## Plasma extracellular vesicle proteins in preterm versus term human neonates on the first day of life

Extracellular vesicles were isolated from plasma of early preterm and healthy full-term newborns sampled on day 1 of life. Preterm infants have immature coagulation, with lower levels of several liver-made clotting factors and inhibitors, and receive less maternal IgG across the placenta, which is transferred mostly late in pregnancy.

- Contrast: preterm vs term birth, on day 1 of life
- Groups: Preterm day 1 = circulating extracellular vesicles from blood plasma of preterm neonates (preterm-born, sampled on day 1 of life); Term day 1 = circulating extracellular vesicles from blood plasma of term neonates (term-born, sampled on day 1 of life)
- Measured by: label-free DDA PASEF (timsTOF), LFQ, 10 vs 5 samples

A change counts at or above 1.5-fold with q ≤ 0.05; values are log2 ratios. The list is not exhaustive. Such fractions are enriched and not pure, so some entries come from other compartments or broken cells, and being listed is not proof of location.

Of 186 proteins tested, 20 were higher and 21 lower in “Preterm day 1” than in “Term day 1”.

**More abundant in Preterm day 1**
gene_name	accession	description	log2_fold_change	same_direction_in	q
VWF	P04275	von Willebrand factor	+3.6	10/10	0.0009
AFP	P02771	Alpha-fetoprotein	+3.2	10/10	1e-06
POSTN	Q15063	Periostin	+2.1	10/10	2e-05
FN1	P02751	Fibronectin	+2.0	10/10	0.0004
HSPG2	P98160	Basement membrane-specific heparan sulfate proteoglycan core protein	+2.0	10/10	2e-05
SPP1	P10451	Osteopontin	+1.7	10/10	0.002
COL6A1	P12109	Collagen alpha-1(VI) chain	+1.6	10/10	0.003
COL1A1	P02452	Collagen alpha-1(I) chain	+1.6	9/9	0.008
TNC	P24821	Tenascin	+1.5	9/9	0.002
CDH5	P33151	Cadherin-5	+1.3	10/10	0.0006
PLXDC2	Q6UX71	Plexin domain-containing protein 2	+1.3	9/9	0.01
ENO1	P06733	Alpha-enolase	+1.2	9/10	0.02
COL6A3	P12111	Collagen alpha-3(VI) chain	+1.1	10/10	0.01
NID1	P14543	Nidogen-1	+1.0	10/10	0.009
ACTG1/ACTB	P63261	Actin, cytoplasmic 2	+0.9	10/10	0.009
VCAM1	P19320	Vascular cell adhesion protein 1	+0.9	10/10	0.009
TGFBI	Q15582	Transforming growth factor-beta-induced protein ig-h3	+0.9	10/10	0.005
FGB	P02675	Fibrinogen beta chain	+0.8	10/10	0.009
AHSG	P02765	Alpha-2-HS-glycoprotein	+0.8	10/10	0.008
FGA	P02671	Fibrinogen alpha chain	+0.6	10/10	0.02

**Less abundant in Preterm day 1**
gene	protein_id	protein	log2_fold_change	same_direction_in	q
FCGR3B	O75015	Low affinity immunoglobulin gamma Fc region receptor III-B	-1.9	7/7	0.01
HPR	P00739	Haptoglobin-related protein	-1.8	10/10	0.008
PGLYRP2	Q96PD5	N-acetylmuramoyl-L-alanine amidase	-1.7	9/9	0.009
HPX	P02790	Hemopexin	-1.7	9/10	0.03
F9	P00740	Coagulation factor IX	-1.6	9/10	0.009
HBB	P68871	Hemoglobin subunit beta	-1.6	10/10	0.01
ADIPOQ	Q15848	Adiponectin	-1.6	10/10	0.02
ORM2	P19652	Alpha-1-acid glycoprotein 2	-1.5	10/10	0.009
PROC	P04070	Vitamin K-dependent protein C	-1.2	8/8	0.01
IGFALS	P35858	Insulin-like growth factor-binding protein complex acid labile subunit	-1.2	9/9	0.04
APOD	P05090	Apolipoprotein D	-1.2	10/10	0.03
HRG	P04196	Histidine-rich glycoprotein	-1.0	10/10	0.02
GGH	Q92820	Gamma-glutamyl hydrolase	-0.9	9/9	0.01
IGLC2/IGLC6	P0DOY2	Immunoglobulin lambda constant 2	-0.9	10/10	0.02
ORM1	P02763	Alpha-1-acid glycoprotein 1	-0.9	10/10	0.05
C6	P13671	Complement component C6	-0.9	10/10	0.03
IGKV2-28/IGKV2D-28	A0A075B6P5	Immunoglobulin kappa variable 2-28	-0.9	10/10	0.008
C1RL	Q9NZP8	Complement C1r subcomponent-like protein	-0.8	10/10	0.008
IGHG3	P01860	Immunoglobulin heavy constant gamma 3	-0.8	9/10	0.03
SERPINC1	P01008	Antithrombin-III	-0.6	10/10	0.009
F2	P00734	Prothrombin	-0.6	10/10	0.02

Lower coagulation factor IX, protein C, prothrombin and antithrombin in preterm infants match their known developmental deficit of vitamin K-dependent factors and antithrombin, and lower IgG3 fits reduced late-gestation transfer of maternal antibody. Higher alpha-fetoprotein, von Willebrand factor and a group of extracellular matrix proteins (collagens, periostin, tenascin, fibronectin) stand out on the preterm side. Preterm and term infants differ in much more than gestational age, and plasma vesicle preparations include co-isolated plasma proteins, so not every change need reflect vesicle cargo.